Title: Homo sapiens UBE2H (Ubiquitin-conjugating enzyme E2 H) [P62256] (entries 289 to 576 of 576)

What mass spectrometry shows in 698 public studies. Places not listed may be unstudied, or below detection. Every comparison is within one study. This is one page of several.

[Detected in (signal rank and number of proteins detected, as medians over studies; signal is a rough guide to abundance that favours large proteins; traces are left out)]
neutrophils | no. 2400 of 3900 (2 studies, 1700 to 3200)
dermal fibroblasts | no. 3000 of 5800 (7 studies, 2400 to 3700)
glioblastoma tumor | no. 2200 of 3100 (1 study)
T47D cells | no. 2800 of 5200 (4 studies, 2200 to 3700)
SK-N-SH cells | no. 2200 of 3300 (1 study)
A549 cells (Homo sapiens with Simian adenovirus Y25 with Severe acute respiratory syndrome coronavirus 2) | no. 3100 of 6400 (1 study)
HMC3 cells | no. 3500 of 8100 (2 studies, 3100 to 3900)
GSC456 glioblastoma stem cells | no. 3300 of 7000 (1 study)
stem cell-derived cardiomyocyte aggregates | no. 2500 of 4000 (1 study)
lung | no. 3700 of 8800 (3 studies, 3600 to 4300)
differentiated neural progenitor cells | no. 3000 of 5900 (1 study)
ES-2 cells | no. 2700 of 4800 (1 study)
A549 cells (Homo sapiens with Influenza B virus) | no. 2900 of 5300 (1 study)
granulosa cells | no. 3000 of 5700 (1 study)
SK-N-BE(2)-C cells | no. 2700 of 4700 (1 study)
mammary epithelial and breast cancer cell lines | no. 2600 of 4300 (1 study)
SK-OV-3 cells | no. 2800 of 4900 (2 studies, 2200 to 3300)
jejunal enteroids | no. 3300 of 6700 (1 study)
VCaP cells | no. 3100 of 6300 (2 studies, 3100 to 3200)
cancer cell lines | no. 3300 of 6900 (2 studies, 1900 to 4800)
Huh7 cells (Homo sapiens with MERS coronavirus) | no. 3300 of 6900 (1 study)
microglia | no. 3400 of 7200 (1 study)
iPSC-derived podocytes | no. 2300 of 3400 (1 study)
gastric cancer cell lines | no. 3400 of 7500 (1 study)
RPE1 cells | no. 2900 of 5100 (2 studies, 2200 to 3600)
MCF10A cells | no. 3400 of 7300 (4 studies, 2600 to 4300)
SiHa cells (Homo sapiens with Human papillomavirus type 16) | no. 2500 of 3900 (1 study)
HFFF-TERT fibroblasts (Homo sapiens with Human betaherpesvirus 5) | no. 3500 of 7800 (1 study)
metastatic pancreatic ductal adenocarcinoma tumor | no. 3400 of 7000 (1 study)
iPSC-derived midbrain progenitor cells | no. 3300 of 6700 (1 study)
cerebral organoids | no. 3100 of 6100 (6 studies, 1900 to 3500)
SNU-423 cells | no. 3300 of 6600 (1 study)
U1 cells (Homo sapiens with Human immunodeficiency virus 1) | no. 3200 of 6400 (1 study)
LS1034 cells | no. 3600 of 7900 (1 study)
cortical organoids | no. 3200 of 6100 (1 study)
SU.86.86 cells | no. 3600 of 7900 (1 study)
SUM159PT cells | no. 3000 of 5600 (4 studies, 2300 to 4900)
frontal cortex | no. 2600 of 4100 (1 study)
ovarian clear cell carcinoma cells | no. 3200 of 6100 (1 study)
monocyte-derived macrophages | no. 3100 of 5700 (3 studies, 2300 to 3600)
OPM-2 cells | no. 3700 of 8100 (1 study)
NCI-H660 cells | no. 4000 of 9500 (1 study)
SKOV3-IP1 cells | no. 3300 of 6300 (1 study)
iPSC-derived cardiomyocyte differentiation culture | no. 2700 of 4400 (1 study)
NCI-H1568 cells | no. 3500 of 7200 (1 study)
Capan-2 cells | no. 2900 of 4900 (1 study)
neuroblastoma cells | no. 2500 of 3800 (1 study)
HEK293T cells | no. 3400 of 6700 (22 studies, middle half 2800 to 3800)
HBEC3-KT cells | no. 2800 of 4600 (1 study)
lymphoma cell lines | no. 4000 of 9100 (1 study)
bone marrow stromal stem cells | no. 2500 of 3700 (1 study)
MDA-MB-231-LM2 cells | no. 3100 of 5600 (1 study)
Calu-3 cells | no. 3600 of 7400 (2 studies, 2200 to 5000)
MCF7 and T47D cells | no. 3600 of 7400 (1 study)
choroid plexus organoids | no. 3300 of 6300 (1 study)
cerebral cortex | no. 3200 of 5600 (3 studies, 2800 to 3200)
soleus muscle | no. 2900 of 4700 (2 studies, 2200 to 3600)
thyroid gland | no. 2700 of 4000 (1 study)
breast tumor | no. 3500 of 6700 (1 study)
HepG2 cells | no. 3700 of 7800 (12 studies, middle half 2800 to 4100)
NT2-D1 cells | no. 3000 of 4800 (1 study)
MIA PaCa-2 cells | no. 3300 of 6100 (7 studies, 2700 to 4400)
bone marrow mesenchymal stem cells | no. 2700 of 4000 (3 studies, 1200 to 2700)
colon organoids | no. 3700 of 7500 (1 study)
HEK293 cells | no. 3600 of 7100 (22 studies, middle half 3100 to 4100)
foreskin fibroblasts | no. 3600 of 7200 (1 study)
patient-derived tumoroids | no. 3500 of 6600 (1 study)
embryoid bodies | no. 3700 of 7200 (1 study)
U2OS cells | no. 3800 of 7600 (7 studies, 2100 to 4700)
brain | no. 3200 of 5500 (2 studies, 2800 to 3600)
K562 cells | no. 3400 of 6200 (17 studies, middle half 2800 to 4100)
SW1463 cells | no. 4000 of 8600 (1 study)
AMO-1 cells | no. 3100 of 5300 (1 study)
Huh7 xenograft tumor (Homo sapiens with Mus musculus) | no. 2900 of 4400 (1 study)
T cells | no. 3200 of 5400 (1 study)
vertebra | no. 3300 of 5700 (1 study)
SW620 cells | no. 3600 of 6800 (3 studies, 3100 to 3900)
U937 cells | no. 3600 of 6800 (2 studies, 3100 to 4100)
JHOC-5 cells | no. 3600 of 6900 (2 studies, 2200 to 5100)
colorectal tumor | no. 4400 of 10000 (1 study)
hepatocytes | no. 3000 of 4500 (1 study)
Huh7 cells (Homo sapiens with Severe acute respiratory syndrome coronavirus 2) | no. 3900 of 7600 (1 study)
pelvis | no. 3300 of 5400 (1 study)
blood neutrophils | no. 3000 of 4500 (3 studies, 2700 to 3100)
esophagus | no. 3400 of 6000 (1 study)
A549-ACE2 cells (Homo sapiens with Severe acute respiratory syndrome coronavirus 2) | no. 3400 of 5700 (3 studies, 2700 to 4100)
iPSC-derived myoblasts | no. 3400 of 5700 (1 study)
hepatic stellate cells | no. 3600 of 6400 (1 study)
induced neurons | no. 3900 of 7600 (3 studies, 2500 to 4300)
AC16 cells (Homo sapiens with Severe acute respiratory syndrome coronavirus 2) | no. 3000 of 4400 (1 study)
JeKo-1 cells | no. 3300 of 5500 (1 study)
SD-1 cells | no. 3400 of 5700 (1 study)
pancreatic islets | no. 3800 of 6900 (1 study)
A549-ACE2 cells | no. 3400 of 5700 (3 studies, 2900 to 4200)
RC-K8 cells | no. 4000 of 7800 (1 study)
sperm | no. 3200 of 5000 (3 studies, 2900 to 3600)
HAP1 cells | no. 3900 of 7100 (9 studies, middle half 2800 to 4300)
midbrain organoids | no. 3600 of 6300 (1 study)
pancreatic tumor | no. 4200 of 8200 (2 studies, 3300 to 5100)
TT cells | no. 4200 of 8100 (1 study)
LS174T cells | no. 3200 of 4700 (2 studies, 2300 to 4100)
lung adenocarcinoma cells | no. 3900 of 7100 (2 studies, 3800 to 4000)
K029A cells | no. 3800 of 6600 (1 study)
liver | no. 3900 of 7000 (3 studies, 2500 to 4900)
T-REx-293 cells | no. 4400 of 8900 (1 study)
brain organoids (Homo sapiens with Oropouche virus) | no. 3400 of 5200 (1 study)
NCI-H292 cells | no. 3600 of 6000 (1 study)
fibroblasts (Homo sapiens with Human betaherpesvirus 5) | no. 3900 of 6900 (1 study)
aortic smooth muscle cells | no. 3400 of 5300 (1 study)
leukemic stem/progenitor cells | no. 4200 of 7800 (1 study)
neural progenitor cells | no. 4100 of 7300 (3 studies, 2100 to 4400)
adrenal gland | no. 3800 of 6300 (1 study)
MFM223 and MDA-MB-231 cells | no. 4000 of 6900 (1 study)
prefrontal cortex | no. 4400 of 8500 (1 study)
fibroblasts (Homo sapiens with Murine respirovirus) | no. 4100 of 7300 (1 study)
head and neck squamous cell carcinoma tumor | no. 4600 of 9200 (1 study)
liver metastasis | no. 4000 of 7000 (1 study)
HPNE cells | no. 3400 of 4900 (1 study)
293T cells | no. 4200 of 7600 (1 study)
Panc-1 cells | no. 4100 of 7200 (4 studies, 2500 to 5400)
colon | no. 3700 of 5800 (2 studies, 3200 to 4200)
293T cells (Homo sapiens with Severe acute respiratory syndrome coronavirus 2) | no. 4200 of 7600 (1 study)
HCCLM3 cells | no. 3700 of 5800 (1 study)
LM3 cells | no. 3500 of 5300 (1 study)
HL-60 cells | no. 3700 of 5600 (2 studies, 3600 to 3700)
LM2 cells | no. 4200 of 7400 (1 study)
liver sinusoidal endothelial cells | no. 4100 of 6800 (1 study)
NB1 cells | no. 4500 of 8300 (2 studies, 4400 to 4600)
mobilized peripheral blood CD34+ cells | no. 4500 of 8300 (1 study)
THP-1 macrophages | no. 3700 of 5600 (4 studies, 3000 to 4800)
A549-hACE2 cells (Homo sapiens with Severe acute respiratory syndrome coronavirus 2) | no. 4100 of 6700 (1 study)
A549-hACE2 cells | no. 4100 of 6700 (1 study)
HFF-1 cells (Homo sapiens with Human betaherpesvirus 5) | no. 3500 of 5100 (1 study)
skin | no. 3600 of 5200 (1 study)
THP-1 cells | no. 4000 of 6200 (6 studies, 3200 to 4700)
iPSC-derived neuronal cells | no. 4400 of 7600 (1 study)
DKFZ-BT66 cells | no. 3800 of 5700 (1 study)
GP2d cells | no. 4000 of 6200 (1 study)
OCI-AML2 cells | no. 4000 of 6100 (1 study)
SK-N-BE(2) cells (Homo sapiens with Human alphaherpesvirus 3) | no. 3800 of 5600 (1 study)
proximal tubular epithelial cells | no. 4100 of 6400 (1 study)
testis | no. 3900 of 5700 (1 study)
kidney tubulointerstitium | no. 4200 of 6800 (1 study)
pancreatic neuroendocrine neoplasm | no. 4300 of 7000 (1 study)
Ewing sarcoma cells | no. 4400 of 7300 (1 study)
OCI-AML3 cells | no. 4000 of 6000 (1 study)
AML cells | no. 4100 of 6200 (2 studies, 3800 to 4300)
1BR3-hTERT cells | no. 4500 of 7400 (1 study)
Caco-2 cells (Homo sapiens with Severe acute respiratory syndrome coronavirus 2) | no. 4500 of 7400 (1 study)
T-ALL cells | no. 4500 of 7500 (1 study)
colorectal cancer organoids | no. 4200 of 6300 (2 studies, 4100 to 4200)
PEO1 cells | no. 4200 of 6300 (1 study)
lentoid bodies | no. 5000 of 8700 (1 study)
OV231 cells | no. 4600 of 7200 (1 study)
breast | no. 4600 of 7300 (1 study)
Merkel cell carcinoma xenograft tumor (Homo sapiens with Mus musculus) | no. 5700 of 11000 (1 study)
LP-1 cells | no. 5000 of 8100 (1 study)
mesangial cells | no. 4600 of 6800 (1 study)
TIG-3 cells | no. 4600 of 6700 (1 study)
KYSE-270 cells | no. 5300 of 8300 (1 study)
THP-1 macrophages (Homo sapiens with Vaccinia virus) | no. 5000 of 7200 (1 study)
medulloblastoma | no. 5300 of 7700 (2 studies, 5000 to 5700)
trophectoderm-like cells | no. 5800 of 8600 (1 study)
medulloblastoma tumor | no. 5800 of 8300 (1 study)

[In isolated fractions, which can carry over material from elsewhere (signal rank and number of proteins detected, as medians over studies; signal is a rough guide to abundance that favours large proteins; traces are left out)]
SW480 cells, culture medium | no. 790 of 5100 (1 study)
Huh7 cells, cytoplasm | no. 980 of 5700 (1 study)
MDA-MB-231 cells, cytosol | no. 920 of 4200 (1 study)
fibroblasts, mitochondria-enriched membranes | no. 910 of 3100 (1 study)
IMR-90 cells, soluble fraction | no. 1500 of 7100 (1 study)
fibroblasts, cytosol | no. 1400 of 6100 (1 study)
fibroblasts, cytosol (Homo sapiens with Murine respirovirus) | no. 1400 of 5900 (1 study)

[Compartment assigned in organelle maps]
cytosol | U2OS cells, NCI-H1975 cells, Flp-In 293 cells, HEK293 cells, SGBS adipocytes, SGBS preadipocytes, iPSC-CMs, CFBE41o- cells, A549 cells

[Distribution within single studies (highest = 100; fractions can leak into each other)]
SK-BR-3 cells 100, BT-549 cells 74, HCC1954 cells 69, HCC1569 cells 63, down to MCF7 cells 35
BT-20 cells 100, SUM149PT cells 81, HCC38 cells 72, HCC1143 cells 61, down to T47D cells 19
HCC1937 cells 100, BT-549 cells 95, MDA-MB-231 cells 53, MDA-MB-468 cells 52, down to MDA-MB-453 cells 33
A-498 cells 100, Caki-2 cells 46, ACHN cells 36, ECRF24 cells 35, down to Caki-1 cells 32
SH-4 cells 100, G-361 cells 89, SK-MEL-1 cells 84, SK-MEL-3 cells 77, down to RPMI-7951 cells 31
HPB-ALL cells 100, MN-60 cells 91, PEER cells 89, COG-LL-317 cells 89, down to MHH-CALL-2 cells 27
SU.86.86 cells 100, TT cells 80, KYSE-270 cells 35, COR-L24 cells 14
CAL-33 cells 100, SK-N-AS cells 63, HEK293T cells 24, Jurkat cells 18
HCT116 cells 100, RPE1 cells 63, HEK293T cells 34, U2OS cells 28
SNU-387 cells 100, PH5CH hepatocytes 61, SNU-182 cells 53, PLC/PRF/5 cells 50, down to HepG2 cells 22
NCI-H2030 cells 100, NCI-H1975 cells 97, A431 cells 75, SK-MEL-2 cells 73, down to K562 cells 35
Panc 10.05 cells 100, HPAC cells 57, SW1990 cells 45, AsPC-1 cells 42, down to MIA PaCa-2 cells 13
SNU-387 cells 100, PH5CM-LTb1 cells 69, PH5CH-LTm cells 67, PH5CH cells 62, down to HepG2 cells 22
NCI-H23 cells culture medium 100, NCI-H1975 cells culture medium 67, NCI-H1437 cells culture medium 32
KURAMOCHI cells 100, OVSAHO cells 83, IGROV1 cells 48, NIH:OVCAR-3 cells 39, down to A2780 cells 20
BT-549 cells 100, MDA-MB-231 cells 50, MCF10A cells 20
fractions of MDA-MB-231 cells: large extracellular vesicles 100, blebbisomes 24, small extracellular vesicles 23, motile vesicles 16

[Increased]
22Rv1 prostate cancer cells vs benign RWPE-1 cells, both in MEM [human 22Rv1 prostate cancer cells vs human RWPE-1 benign prostate epithelial cells]: 2.5× (n=3)
bleomycin (60 ug/mL, 72 h) vs DMSO control [human A549 lung adenocarcinoma cells]: 1.5× (n=5)
doxycycline-induced EWSR1-FLI1 knockdown vs untreated [human A673 Ewing sarcoma cells with doxycycline-inducible EWSR1-FLI1 shRNA]: 1.7× (n=3)
24 h after induction vs uninduced, both DMSO vehicle [chromatin fraction of human BLaER1 cells]: 2.3× (n=3)
BT-549 triple-negative breast cancer cells vs non-tumorigenic MCF-10A cells [human BT-549 breast cancer cells vs human MCF-10A breast epithelial cells]: 4.8× (n=9)
SARS-CoV-2 infection (24 h) vs mock [human Calu-3 cells]: 1.4× (n=3)
polychromatophilic stage vs late basophilic stage [FACS-sorted erythroid cells from in vitro differentiation of human CD34+ hematopoietic stem and progenitor cells]: 1.7× (n=4)
orthochromatic stage vs polychromatophilic stage [FACS-sorted erythroid cells from in vitro differentiation of human CD34+ hematopoietic stem and progenitor cells]: 3.9× (n=4)
doxycycline-induced EWSR1-FLI1 knockdown vs untreated [human EW-7 Ewing sarcoma cells with doxycycline-inducible EWSR1-FLI1 shRNA]: 1.9× (n=3)
gefitinib-resistant HCC827/GR vs parental HCC827 [human HCC827 lung adenocarcinoma cells]: 3.1× (n=3)
L444P GCase overexpression vs empty vector [human Flp-In T-REx HEK293 cells inducibly expressing V5-FLAG-tagged GCase or empty vector]: 1.4× (n=2)
chronic heat stress 39 °C for 4 days vs 37 °C, Hsp90α knockout [human HEK293T cells]: 2.4× (n=3)
chronic heat stress 39 °C for 4 days vs 37 °C, Hsp90β knockout [human HEK293T cells]: 1.7× (n=3)
HNF4A DNA-binding domain deletion vs wild type, at day 16 [immature hepatocytes (day 16 of differentiation) derived from human embryonic stem cells]: 3× (n=4)
elesclomol with CuCl2 vs vehicle (DMSO) [human HT-1080 fibrosarcoma cells]: 1.4× (n=3)
replicative senescent vs proliferative [NP-40-insoluble fraction of human IMR90 lung fibroblasts]: 2× (n=4)
Inflachromene (5 days) vs untreated [proliferative early-passage human IMR90 lung fibroblasts]: 2.4× (n=3)
DMAG-17 (3 days) vs untreated [proliferative early-passage human IMR90 lung fibroblasts]: 1.5× (n=3)
day 12 vs day 0 of neuronal differentiation [H9 human embryonic stem cells differentiating into induced neurons by NGN2 induction]: 1.3× (n=2)
CTL019 CAR-T cells (3 days) vs no CAR-T cells, non-targeting control [human JeKo-1 mantle cell lymphoma cells with CRISPR activation]: 1.7× (n=3)
aortic valve stenosis vs mitral valve regurgitation [left ventricular myocardial tissue of human adults]: 1.6× (n=17)
LNCaP prostate cancer cells vs benign RWPE-1 cells, both in MEM [human LNCaP prostate cancer cells vs human RWPE-1 benign prostate epithelial cells]: 1.7× (n=3)
10 nM R1881 vs ethanol vehicle [human LNCaP cells grown in charcoal-stripped serum medium]: 1.6× (n=3)
day 15 of differentiation vs day 0, wild type [human LUHMES cells differentiated towards neurons in culture]: 3.4× (n=3)
MDA-MB-231 triple-negative breast cancer cells vs non-tumorigenic MCF-10A cells [human MDA-MB-231 breast cancer cells vs human MCF-10A breast epithelial cells]: 2.4× (n=9)
radioresistant vs parental (radiosensitive) [human MDA-MB-231 triple-negative breast cancer cells]: 2.2× (n=3)
PMA vs untreated [human MO3.13 oligodendroglial cell line]: 1.7× (n=3)
IGF1 supplementation vs none, day 8 of differentiation [primary human myotubes differentiated in culture from skeletal muscle myoblasts in serum-free medium]: 1.7× (n=4)
IGF1 supplementation vs none, day 10 of differentiation [primary human myotubes differentiated in culture from skeletal muscle myoblasts in serum-free medium]: 1.7× (n=4)
radioresistant OE33R vs parental radiosensitive OE33P [human OE33 oesophageal adenocarcinoma cells]: 2× (n=4)
5 uM brequinar (7 days) vs DMSO [human PaTu-8902 pancreatic cancer cells]: 1.7× (n=3)
long-term zinc treatment vs untreated [human PC-3 prostate cancer cells]: 2.9× (n=3)
PC3 prostate cancer cells vs benign RWPE-1 cells, both in MEM [human PC3 prostate cancer cells vs human RWPE-1 benign prostate epithelial cells]: 2.9× (n=3)
12 h after enzymatic dissociation vs undissociated monolayer [human induced pluripotent stem cell-derived retinal pigment epithelium monolayers]: 1.7× (n=3)
48 h after enzymatic dissociation vs undissociated monolayer [human induced pluripotent stem cell-derived retinal pigment epithelium monolayers]: 1.8× (n=3)
MZ1-resistant vs parental [human SUM159 breast cancer cells]: 1.8× (n=4)
oscillatory shear stress vs static [human umbilical vein endothelial cells (HUVEC) cultured under flow or static conditions]: 1.5× (n=4)

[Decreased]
CR-1-31-B (10 nM, 36 h) vs DMSO [BRAF-inhibitor-resistant human A375R melanoma cells selected with PLX4032]: 1.6× (n=4)
day 43 vs day 0 of differentiation [human cerebral organoids derived from stem cells]: 1.3× (n=4)
cortical organoids (BrainPhys medium) vs undifferentiated iPSCs [10-week cortical organoids differentiated from human induced pluripotent stem cells vs human induced pluripotent stem cells (UCLiOO017-A-1 line)]: 2.5× (n=3)
Orf9b expression vs mock, in TOM70 knockdown cells [human HEK293 cells grown on glucose medium]: quantified only in TOM70 KD mock (n=4)
HNF4A DNA-binding domain deletion vs wild type, at day 9 [hepatic progenitor cells (day 9 of differentiation) derived from human embryonic stem cells]: 1.6× (n=4)
Torin2 (24 h) vs DMSO [human HMC3 microglial cells]: 3.5× (n=3)
miR-940 overexpression vs control pre-miR transfection [human HT-1080 fibrosarcoma cells]: 1.5× (n=4)
day 1 vs day 0 of neuronal differentiation [H9 human embryonic stem cells differentiating into induced neurons by NGN2 induction]: 1.3× (n=2)
Torin vs untreated, in quintuple ER-phagy receptor knockout [day-12 induced neurons derived from human H9 embryonic stem cells]: 1.4× (n=3)
day 40 neurons vs undifferentiated iPSCs [human iPSC-derived NGN2-induced glial-free excitatory neurons (igNeurons) differentiated from iPSCs]: 1.7× (n=3)
day 7 of neuronal induction vs undifferentiated iPSCs [human iPSC-derived cells carrying doxycycline-inducible NGN2, cultured feeder-free]: 2.3× (n=3)
day 14 of neuronal induction vs undifferentiated iPSCs [human iPSC-derived cells carrying doxycycline-inducible NGN2, cultured feeder-free]: 2.8× (n=3)
aneurysm tissue without thrombus vs control aorta [infrarenal abdominal aorta tissue from human adults]: 3× (n=5)
day 3 of neuronal differentiation vs undifferentiated iPSCs [human KOLF2.1J iPSCs differentiated into neurons in culture]: 1.6× (n=5)
day 7 of neuronal differentiation vs undifferentiated iPSCs [human KOLF2.1J iPSCs differentiated into neurons in culture]: 2.1× (n=5)
day 10 of neuronal differentiation vs undifferentiated iPSCs [human KOLF2.1J iPSCs differentiated into neurons in culture]: 1.6× (n=5)
day 14 of neuronal differentiation vs undifferentiated iPSCs [human KOLF2.1J iPSCs differentiated into neurons in culture]: 2× (n=5); this study has 2 more such comparisons
day 3 vs day 0 of doxycycline-induced NGN3 differentiation [human NGN3-inducible iPSC-derived neurons (NGN3m line) differentiated in culture]: 1.6× (n=3)
day 5 vs day 0 of doxycycline-induced NGN3 differentiation [human NGN3-inducible iPSC-derived neurons (NGN3m line) differentiated in culture]: 2.2× (n=3)
day 4 of differentiation vs day 0 iPSCs [human Ff-I01 iPSCs differentiated into hepatocyte-like cells in 2D culture]: 1.9× (n=2)
day 7 of differentiation vs day 0 iPSCs [human Ff-I01 iPSCs differentiated into hepatocyte-like cells in 2D culture]: 3.3× (n=3)
day 9 of differentiation vs day 0 iPSCs [human Ff-I01 iPSCs differentiated into hepatocyte-like cells in 2D culture]: 3.5× (n=3)
day 11 of differentiation vs day 0 iPSCs [human Ff-I01 iPSCs differentiated into hepatocyte-like cells in 2D culture]: 3.3× (n=3); this study has 2 more such comparisons
imatinib-resistant ImR vs parental K562, both drug-free [human K562 chronic myeloid leukemia cells and their imatinib-resistant derivative ImR]: 1.5× (n=4)
hypoxia (1% O2, 48 h) vs normoxia at day 20 [iPSC-derived kidney organoids at day 20 of differentiation]: 1.8× (n=4)
differentiation day 3 (72 h) vs proliferating myoblasts (day -1) [immortalized human KM155C25 skeletal muscle satellite cells]: 1.3× (n=3)
differentiation day 4 (96 h) vs proliferating myoblasts (day -1) [immortalized human KM155C25 skeletal muscle satellite cells]: 1.5× (n=3)
CD44 siRNA knockdown vs control [human MDA-MB-231 breast cancer cells]: 1.3× (n=3)
palbociclib (7 days) vs DMSO [serum-free culture medium of human MDA-MB-231 breast cancer cells]: 1.5× (n=3)
JPH203 plus MK-2206 vs JPH203 alone [human MIA PaCa-2 pancreatic cancer cells]: 1.5× (n=3)
100 nM crenolanib vs DMSO control [human MOLM-14 acute myeloid leukemia cells]: 1.5× (n=3)
crenolanib plus HPI-1 combination vs DMSO control [human MOLM-14 acute myeloid leukemia cells]: 1.3× (n=3)
ALKAL2 with lorlatinib vs ALKAL2 alone, 24 h [human NB1 neuroblastoma cells]: 1.4× (n=2)
compound T (48 h) vs DMSO [human PC3 cells]: 1.5× (n=3)
rosiglitazone vs DMSO (4 days) [in vitro differentiated human SGBS adipocytes]: 1.6× (n=4)
retinoic acid in 10% FBS for 6 days vs undifferentiated [human SH-SY5Y neuroblastoma cells]: 1.7× (n=3)
differentiation for 10 days vs undifferentiated, wild type [human SH-SY5Y neuroblastoma cells]: 1.5× (n=3)
hypoxia vs normoxia, both at pH 6.4 [human SW1222 colorectal cancer cells]: 1.7× (n=3)
acidic pH 6.4 vs pH 7.4, both in hypoxia [human SW1222 colorectal cancer cells]: 1.7× (n=3)
CPSF6 knockdown vs non-silencing control, both at 37 °C [human U-2 OS osteosarcoma cells]: 2× (n=4)
CPSF6 knockdown vs non-silencing control, both at 39 °C [human U-2 OS osteosarcoma cells]: 2.7× (n=4)
32 °C vs 37 °C in non-silencing control cells [human U-2 OS osteosarcoma cells]: 1.6× (n=4)

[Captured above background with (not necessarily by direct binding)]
BioID2-CLUH vs GFP-BioID2 [streptavidin pull-downs of biotinylated proteins from human HCT116 cells]: quantified only in BioID2-CLUH (n=3)
CSA-mClover pull-down vs untagged parental cell pull-down [GFP-Trap pull-downs from chromatin-enriched extracts of human HCT116 cells]: 2.6× (n=6)
RPN1-biotin pull-down vs untagged wild-type control, not cross-linked [streptavidin pull-downs from human HCT116 cells]: 2× (n=2)
AGT-Mi-expressing cells vs untransfected cells, anti-AGT pull-down [anti-AGT immunoprecipitates from human HEK293 cells]: 2.8× (n=3)
3xFLAG-UBE2H WT pull-down vs mock [anti-FLAG pull-downs from human HEK293 cells]: 22× (n=3)
TTC33-EGFP pull-down vs non-tagged control [anti-GFP pull-downs from human HEK293-derived cells]: 6.2× (n=3)

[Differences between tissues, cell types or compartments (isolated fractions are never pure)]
anion exchange late peak vs early peak [guanidine-HCl extracts of thoracic aortic aneurysm tissue from patients]: quantified only in AEX early peak (n=3)
nucleus vs cytosol, resting cells [Homo sapiens CD4+ T cells]: 2.8× lower (n=3)
membrane/organelle fraction vs cytosol, resting cells [Homo sapiens CD4+ T cells]: 1.7× lower (n=3)
isolated cerebral vessels vs bulk cortical tissue [cortical brain tissue of healthy adult humans]: 4.8× lower (n=4)
hepatic stellate cells vs hepatocytes [Homo sapiens]: 5.3× higher (n=3)
HepG2 cells vs PH5CH hepatocytes [Homo sapiens]: 2.9× lower (n=3)
HLE cells vs PH5CH hepatocytes [Homo sapiens]: 2× lower (n=3)
HUVECs vs iPSCs [Homo sapiens]: 2.4× higher (n=3)
hiPS cells vs HEK293 cells, both carrying inducible KRAB-dCas9 [Homo sapiens]: 3.5× higher (n=3)
KURAMOCHI vs NIHOVCAR3 cells [Homo sapiens]: 2.4× higher (n=6)
KURAMOCHI vs CAOV3 cells [Homo sapiens]: 2.9× higher (n=6)
hSYN1::dTomato+ neurons vs SOX2::EGFP+ progenitors at day 40 [Homo sapiens]: 2× higher (n=3)
PC3 vs 22RV1 cells, both vehicle controls in full medium [Homo sapiens]: 2.5× lower (n=2)

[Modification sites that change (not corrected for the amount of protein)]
S3 phosphorylation (P62256): CT45 siRNA vs control siRNA, carboplatin [human 59M ovarian cancer cells]: quantified only in siCtrl carboplatin (n=4)